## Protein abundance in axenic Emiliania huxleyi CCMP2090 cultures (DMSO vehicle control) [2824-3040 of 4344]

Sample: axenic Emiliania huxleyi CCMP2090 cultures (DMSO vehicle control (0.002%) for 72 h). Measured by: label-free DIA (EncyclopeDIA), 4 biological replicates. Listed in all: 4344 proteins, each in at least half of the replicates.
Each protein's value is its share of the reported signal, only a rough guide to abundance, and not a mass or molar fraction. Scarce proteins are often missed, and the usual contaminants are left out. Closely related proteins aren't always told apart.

gene	accession	description	amount (ppm)
EMIHUDRAFT_353025	R1D3Z3	Uncharacterized protein	12
EMIHUDRAFT_309879	R1F5F8	Tropomodulin	12
EMIHUDRAFT_449829	R1F7K9	SGS domain-containing protein	12
EMIHUDRAFT_212316	R1BUH1	Beta-lactamase-related domain-containing protein	12
EMIHUDRAFT_232819	R1D619	DUF6816 domain-containing protein	12
EMIHUDRAFT_222756	R1FX60	Uncharacterized protein	12
ARPC2	R1CP07	Arp2/3 complex 34 kDa subunit	12
EMIHUDRAFT_435753	R1E290	Uncharacterized protein	12
EMIHUDRAFT_450954	R1EI40	AB hydrolase-1 domain-containing protein	12
EMIHUDRAFT_460577	R1DJ19	Uncharacterized protein	12
EMIHUDRAFT_439170	R1B4T2	Immune mapped protein 2 N-terminal domain-containing protein	12
GSHS1	R1EH81	Glutathione synthetase	12
EMIHUDRAFT_470197	R1C7U3	Uncharacterized protein	12
EHUX00137_LOCUS11148	R1BLJ2	peptidylprolyl isomerase	12
A0A0D3KKP4	A0A0D3KKP4	RNA-binding protein Tab2-like N-terminal domain-containing protein	12
EMIHUDRAFT_438212	R1BG81	Uncharacterized protein	12
EMIHUDRAFT_464350	R1C076	GST C-terminal domain-containing protein	12
EMIHUDRAFT_435245	R1EEF0	Uncharacterized protein	12
EMIHUDRAFT_452846	R1D5J7	Uncharacterized protein	12
EMIHUDRAFT_42953	R1D292	Ubiquitin-like modifier-activating enzyme 5	12
EMIHUDRAFT_460056	R1CYE8	Galactokinase	12
EMIHUDRAFT_116342	R1EA88	Uncharacterized protein	12
EMIHUDRAFT_198402	R1BCT9	Glutamate-5-semialdehyde dehydrogenase	12
EMIHUDRAFT_198467	R1BCU6	Nudix hydrolase domain-containing protein	12
EMIHUDRAFT_357748	R1BNP5	5-formyltetrahydrofolate cyclo-ligase	12
EMIHUDRAFT_106365	R1DAW2	TFIIF beta subunit HTH domain-containing protein	12
EMIHUDRAFT_458765	R1CA95	inosine/xanthosine triphosphatase	12
EMIHUDRAFT_445073	R1ECU6	Uncharacterized protein	12
EMIHUDRAFT_213135	R1BRY7	Uncharacterized protein	12
EMIHUDRAFT_424605	R1CHP5	Cysteine desulfurase NFS1	12
EMIHUDRAFT_240172	R1CIA9	Calcyclin-binding protein	12
A0A0D3KYQ4	A0A0D3KYQ4	Uncharacterized protein	12
EMIHUDRAFT_444897	R1C9J3	Uncharacterized protein	12
EMIHUDRAFT_442322	R1D660	PCI domain-containing protein	12
EMIHUDRAFT_56152	R1G365	Uncharacterized protein	12
EMIHUDRAFT_210888	R1C1J0	Uncharacterized protein	12
EMIHUDRAFT_439656	R1G3A4	Uncharacterized protein	12
EMIHUDRAFT_233634	R1F8Z4	DNA replication licensing factor MCM6	12
EMIHUDRAFT_470586	R1BZE2	Uncharacterized protein	12
EMIHUDRAFT_46569	R1DVS3	DJ-1 family protein	12
EMIHUDRAFT_445078	R1DW38	E2 ubiquitin-conjugating enzyme	12
EMIHUDRAFT_237349	R1ESK8	Selenoprotein F	12
EMIHUDRAFT_432191	R1E8V7	CRAL-TRIO domain-containing protein	12
EMIHUDRAFT_61309	R1BI92	Uncharacterized protein	12
EMIHUDRAFT_469577	R1EQS8	Uncharacterized protein	12
EMIHUDRAFT_62542	R1E153	DNA replication licensing factor MCM2	11
EMIHUDRAFT_232861	R1D577	Mitochondrial inner membrane protein	11
EMIHUDRAFT_196476	R1EBM8	Uncharacterized protein	11
EMIHUDRAFT_95400	R1EPF0	Btz domain-containing protein	11
EMIHUDRAFT_208297	R1CCI5	FAD-binding domain-containing protein	11
EMIHUDRAFT_454751	R1DQY7	Uncharacterized protein	11
EMIHUDRAFT_199785	R1FQP2	CSD domain-containing protein	11
EMIHUDRAFT_429472	R1FDD9	AMP-dependent synthetase/ligase domain-containing protein	11
GSH2	R1CKZ0	Glutamate--cysteine ligase	11
EMIHUDRAFT_197358	R1DJX9	PPPDE domain-containing protein	11
EMIHUDRAFT_372717	R1B232	Putative glutaredoxin	11
EMIHUDRAFT_110395	R1FAZ8	Methyl-accepting transducer domain-containing protein	11
EMIHUDRAFT_104224	R1BRK2	SAP domain-containing protein	11
EMIHUDRAFT_366230	R1EFZ6	PUB domain-containing protein	11
EMIHUDRAFT_445015	R1C8U1	Superoxide dismutase	11
EMIHUDRAFT_466923	R1DQY1	Uncharacterized protein	11
EMIHUDRAFT_455647	R1F4W7	Putative Aado-keto reductase	11
EMIHUDRAFT_201237	R1FTU9	Uncharacterized protein	11
EMIHUDRAFT_207779	R1E4H8	PPIase cyclophilin-type domain-containing protein	11
MCM7	R1C2G9	DNA replication licensing factor MCM7	11
EMIHUDRAFT_457165	R1EWS5	ABC1 atypical kinase-like domain-containing protein	11
EMIHUDRAFT_216712	R1D7L3	Uncharacterized protein	11
EMIHUDRAFT_107050	R1D4S4	Uncharacterized protein	11
EMIHUDRAFT_110197	R1FIY8	Uncharacterized protein	11
EMIHUDRAFT_61581	R1E4Z5	peptidylprolyl isomerase	11
EMIHUDRAFT_201010	R1DMI2	Uncharacterized protein	11
EMIHUDRAFT_196463	R1C7R9	TauD/TfdA-like domain-containing protein	11
EMIHUDRAFT_199561	R1FQ84	HTH myb-type domain-containing protein	11
EMIHUDRAFT_366938	R1EJ58	Protein kinase domain-containing protein	11
EMIHUDRAFT_451637	R1C1R7	Uncharacterized protein	11
EMIHUDRAFT_366244	R1F4R8	ABC transporter domain-containing protein	11
EMIHUDRAFT_99975	R1F5L1	DNA2/NAM7 helicase-like C-terminal domain-containing protein	11
EMIHUDRAFT_447063	R1FGY1	Phytanoyl-CoA dioxygenase	11
EMIHUDRAFT_451903	R1DE31	Ketoreductase domain-containing protein	11
EMIHUDRAFT_55781	R1FPL1	Bromodomain-containing protein	11
EMIHUDRAFT_470045	R1E9P0	FAD/NAD(P)-binding domain-containing protein	11
EMIHUDRAFT_442513	R1F5C9	Delta(24)-sterol reductase	11
EMIHUDRAFT_95724	R1CJS6	Uncharacterized protein	11
EMIHUDRAFT_448088	R1BWG7	Helicase C-terminal domain-containing protein	11
EMIHUDRAFT_108927	R1G0Q8	Uncharacterized protein	11
EMIHUDRAFT_467581	R1DI05	Uncharacterized protein	11
EMIHUDRAFT_105303	R1DHG0	Derlin	11
EMIHUDRAFT_249026	R1BH64	UBX domain-containing protein	11
EMIHUDRAFT_461009	R1G7M4	4-(cytidine 5'-diphospho)-2-C-methyl-D-erythritol kinase	11
Rab5a	R1CJZ1	Rab5a, rab family GTPase	11
EMIHUDRAFT_424606	R1EHA9	Dihydroorotate dehydrogenase	11
EMIHUDRAFT_78128	R1FGN9	molybdopterin molybdotransferase	11
EMIHUDRAFT_456611	R1F4W5	Histone deacetylase complex subunit SAP30 Sin3 binding domain-containing protein	11
EMIHUDRAFT_471563	R1DHZ8	Uncharacterized protein	11
EMIHUDRAFT_240419	R1CIL6	glutamine--tRNA ligase	11
EMIHUDRAFT_422175	R1DB35	CUE domain-containing protein	11
EMIHUDRAFT_96168	R1C876	Sulfotransferase domain-containing protein	11
EMIHUDRAFT_469768	R1CGE8	Uncharacterized protein	11
EMIHUDRAFT_116011	R1ETU0	Uncharacterized protein	11
EMIHUDRAFT_437150	R1DQL6	Alcohol dehydrogenase 4	11
EMIHUDRAFT_460746	R1EYU7	Uncharacterized protein	11
EMIHUDRAFT_428142	R1BIZ5	Brix domain-containing protein	11
EMIHUDRAFT_438254	R1D1R1	Uncharacterized protein	11
EMIHUDRAFT_66059	R1DXG7	Uncharacterized protein	11
ARL5	R1F6Y0	ADP-ribosylation factor	11
EMIHUDRAFT_315105	R1F0Z7	Uncharacterized protein	11
EMIHUDRAFT_116942	R1CHJ5	CS domain-containing protein	11
EMIHUDRAFT_118581	R1C547	F-box domain-containing protein	11
EMIHUDRAFT_466332	R1D5K6	Uncharacterized protein	11
EMIHUDRAFT_468704	R1EZA3	Uncharacterized protein	11
EMIHUDRAFT_460442	R1FI24	TFIIS central domain-containing protein	11
EMIHUDRAFT_121756	R1D517	UBC core domain-containing protein	11
EMIHUDRAFT_452517	R1D9G5	FAD-binding PCMH-type domain-containing protein	11
EMIHUDRAFT_199412	R1FPZ0	Large ribosomal subunit protein bL21m	10
EMIHUDRAFT_96958	R1D834	SAP domain-containing protein	10
EMIHUDRAFT_426064	R1E1U7	Casein kinase II subunit beta	10
EMIHUDRAFT_448086	R1DUT1	Uncharacterized protein	10
EMIHUDRAFT_221882	R1DTX3	Mitochondrial inner membrane protease ATP23	10
EMIHUDRAFT_455963	R1DBK2	Uncharacterized protein	10
EMIHUDRAFT_232880	R1D589	Uncharacterized protein	10
EMIHUDRAFT_433443	R1FKP0	AMP-dependent synthetase/ligase domain-containing protein	10
EMIHUDRAFT_108791	R1FL61	Myosin motor domain-containing protein	10
EMIHUDRAFT_226132	R1EVD6	Thioesterase domain-containing protein	10
EMIHUDRAFT_63906	R1D3Y9	Ubiquitin-like domain-containing protein	10
EMIHUDRAFT_250725	R1CZP3	Uncharacterized protein	10
EMIHUDRAFT_453175	R1BFP7	Uncharacterized protein	10
EMIHUDRAFT_97340	R1D3R2	Heterokaryon incompatibility domain-containing protein	10
EMIHUDRAFT_436348	R1C5M7	FAM50A/XAP5 C-terminal domain-containing protein	10
EMIHUDRAFT_420714	R1E0U0	Uncharacterized protein	10
EMIHUDRAFT_201024	R1FCP0	Uncharacterized protein	10
EMIHUDRAFT_461796	R1DLK3	Uncharacterized protein	10
EMIHUDRAFT_122449	R1DQ03	Uncharacterized protein	10
EMIHUDRAFT_466337	R1B3N7	Na+/H+ antiporter NhaC-like C-terminal domain-containing protein	10
EMIHUDRAFT_444992	R1CA34	Uncharacterized protein	10
EMIHUDRAFT_96482	R1BXA7	Glucuronate isomerase	10
EMIHUDRAFT_454415	R1FW12	Subtilisin	10
EMIHUDRAFT_440481	R1FU73	Acyl-coenzyme A oxidase	10
EMIHUDRAFT_463443	R1CS64	Choline dehydrogenase	10
EMIHUDRAFT_245960	R1DWR7	Myb-like domain-containing protein	10
EMIHUDRAFT_201455	R1FIM0	Protein kinase domain-containing protein	10
EMIHUDRAFT_414529	R1C7A3	FACT complex subunit SSRP1	10
EMIHUDRAFT_75379	R1CAQ6	30S ribosomal protein S2	10
EMIHUDRAFT_456311	R1D7U3	Thioredoxin domain-containing protein	10
EMIHUDRAFT_424489	R1CM87	Uncharacterized protein	10
EMIHUDRAFT_461030	R1G1K7	Uncharacterized protein	10
EMIHUDRAFT_106024	R1D211	Uncharacterized protein	10
EMIHUDRAFT_125651	R1FTU1	Uncharacterized protein	10
EMIHUDRAFT_461075	R1G8B5	Uncharacterized protein	10
EMIHUDRAFT_68766	R1B9X7	Translation initiation factor eIF2B subunit alpha	10
EMIHUDRAFT_210941	R1E507	ATP-dependent RNA helicase	10
EMIHUDRAFT_102999	R1F6J7	Thioredoxin domain-containing protein	9.9
EMIHUDRAFT_425971	R1DMW5	peptidylprolyl isomerase	9.9
EMIHUDRAFT_463630	R1EBM1	Blue (type 1) copper domain-containing protein	9.9
EMIHUDRAFT_457557	R1CR99	Uncharacterized protein	9.9
EMIHUDRAFT_462088	R1FQG0	Uncharacterized protein	9.9
EMIHUDRAFT_211661	R1D520	Uncharacterized protein	9.9
EMIHUDRAFT_212564	R1DG74	SnoaL-like domain-containing protein	9.9
EMIHUDRAFT_196456	R1DUT8	30S ribosomal protein S9	9.8
EMIHUDRAFT_462481	R1FJ20	Calmodulin	9.7
EMIHUDRAFT_202743	R1F9P4	Tetratricopeptide repeat protein	9.7
EMIHUDRAFT_119846	R1DFT6	Uncharacterized protein	9.7
EMIHUDRAFT_437084	R1DG42	Uncharacterized protein	9.7
EMIHUDRAFT_446512	R1DCC5	Oxidoreductase	9.7
EMIHUDRAFT_199849	R1DRB3	RRM domain-containing protein	9.6
EMIHUDRAFT_465670	R1DGT6	Methyltransferase type 11 domain-containing protein	9.6
RPE4	R1F1K5	ribulose-phosphate 3-epimerase	9.6
EMIHUDRAFT_434515	R1ETZ5	WW domain-containing protein	9.6
A0A0D3JC51	A0A0D3JC51	PsbP C-terminal domain-containing protein	9.6
EMIHUDRAFT_196852	R1E0M9	RNB domain-containing protein	9.6
EMIHUDRAFT_354056	R1BV96	Calmodulin	9.6
EMIHUDRAFT_421456	R1EUQ6	Diacylglycerol glucosyltransferase N-terminal domain-containing protein	9.5
EMIHUDRAFT_213768	R1DZ18	Ubiquitin-like domain-containing protein	9.5
rpl33	Q4G3E0	Large ribosomal subunit protein bL33c	9.5
EMIHUDRAFT_248459	R1D716	EF-hand domain-containing protein	9.5
EMIHUDRAFT_74809	R1E4U8	DNA-directed RNA polymerases I, II, and III subunit RPABC5	9.4
EMIHUDRAFT_109378	R1FHI4	Uncharacterized protein	9.4
EMIHUDRAFT_246282	R1DU45	Uncharacterized protein	9.4
EMIHUDRAFT_114102	R1F0I2	Uncharacterized protein	9.4
EMIHUDRAFT_415770	R1E5Y3	Putative ABC transporter	9.4
EMIHUDRAFT_67285	R1DLV4	NmrA-like domain-containing protein	9.4
EMIHUDRAFT_448904	R1FVD2	histone acetyltransferase	9.4
EMIHUDRAFT_437766	R1DJF1	ubiquitinyl hydrolase 1	9.3
EMIHUDRAFT_436308	R1EA98	Protein kinase domain-containing protein	9.3
EMIHUDRAFT_458054	R1E9C3	Putative riboflavin kinase	9.3
EMIHUDRAFT_212686	R1BV13	Thioredoxin domain-containing protein	9.3
EMIHUDRAFT_436821	R1DXD1	Uncharacterized protein	9.3
EMIHUDRAFT_201456	R1DK47	Uncharacterized protein	9.3
EMIHUDRAFT_457979	R1EKT8	PDZ domain-containing protein	9.3
EMIHUDRAFT_62877	R1DSQ7	2-dehydro-3-deoxy-phosphogluconate aldolase	9.3
EMIHUDRAFT_229080	R1DG58	UTP23 sensor motif region domain-containing protein	9.2
GDA4	R1CXX6	Glutathione dehydrogenase	9.2
EMIHUDRAFT_461557	R1DJM2	Carboxypeptidase	9.2
EMIHUDRAFT_467938	R1FHB7	monogalactosyldiacylglycerol synthase	9.2
EMIHUDRAFT_464665	R1DRV8	Short/branched chain specific acyl-CoA dehydrogenase, mitochondrial	9.2
EMIHUDRAFT_102097	R1EAQ3	Uncharacterized protein	9.2
EMIHUDRAFT_418272	R1D824	RNA helicase	9.2
EMIHUDRAFT_308248	R1E2S3	DUF3326 domain-containing protein	9.2
EMIHUDRAFT_48295	R1FZ46	Glucosamine/galactosamine-6-phosphate isomerase domain-containing protein	9.1
EMIHUDRAFT_233463	R1ESZ3	MsrB domain-containing protein	9.1
EMIHUDRAFT_102855	R1E5R2	Carboxyl-terminal-processing protease	9.1
EMIHUDRAFT_455707	R1FK77	Lipoxygenase domain-containing protein	9.1
EMIHUDRAFT_437065	R1DH98	Uncharacterized protein	9.1
EMIHUDRAFT_461082	R1G1Z7	Cation/H+ exchanger domain-containing protein	9.1
EMIHUDRAFT_459912	R1BJK5	Regulator of microtubule dynamics protein 1	9
EMIHUDRAFT_464075	R1DW93	alpha-1,2-Mannosidase	9
EMIHUDRAFT_438072	R1D5L4	Fumarylacetoacetate hydrolase	9
EMIHUDRAFT_466757	R1DTZ6	Uncharacterized protein	9
EMIHUDRAFT_438276	R1D838	Phospholipid/glycerol acyltransferase domain-containing protein	9
EMIHUDRAFT_197255	R1DVD2	Phosphoglycerate mutase-like protein	9
EMIHUDRAFT_463070	R1CZ01	ATP-dependent RNA helicase	8.9
EMIHUDRAFT_69353	R1CNQ3	Protein kinase domain-containing protein	8.9
EMIHUDRAFT_366346	R1CYD2	Protein kinase domain-containing protein	8.9
EMIHUDRAFT_218976	R1BA60	Uncharacterized protein	8.9
EMIHUDRAFT_433595	R1FR60	AB hydrolase-1 domain-containing protein	8.9
EMIHUDRAFT_456815	R1ER78	Putative cell division cycle protein 23, CDC23	8.9
EMIHUDRAFT_64934	R1CNB0	CCHC-type domain-containing protein	8.9
EMIHUDRAFT_443792	R1EP76	Prostaglandin E synthase 2	8.9